**FHF complex subunit HOOK interacting protein 2A (FHIP2A), Sus scrofa**

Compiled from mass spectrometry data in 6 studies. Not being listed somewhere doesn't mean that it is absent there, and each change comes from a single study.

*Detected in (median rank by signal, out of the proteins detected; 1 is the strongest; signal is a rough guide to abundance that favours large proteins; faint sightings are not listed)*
- pancreas — #3600 of 6500 (2 studies, 3500 to 3700)
- pancreatic ductal organoids — #4200 of 8300 (1 study)
- lung — #3700 of 6100 (1 study)
- caudate nucleus — #3500 of 5100 (1 study)
- liver — #3900 of 5600 (1 study)